**Proteasome subunit beta type-6 (I79_002792) in Cricetulus griseus**

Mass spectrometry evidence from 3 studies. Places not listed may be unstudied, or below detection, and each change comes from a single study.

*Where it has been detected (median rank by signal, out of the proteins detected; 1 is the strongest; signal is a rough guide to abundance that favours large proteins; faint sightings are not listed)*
- CHO-K1 cells — no. 1500 of 4400 (1 study)

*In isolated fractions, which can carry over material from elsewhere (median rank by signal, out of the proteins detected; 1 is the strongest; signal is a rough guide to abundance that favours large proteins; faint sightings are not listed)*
- CHO cells, culture medium — no. 400 of 1400 (1 study)
- CHO cells, subcellular fractions pooled — no. 1100 of 4600 (1 study)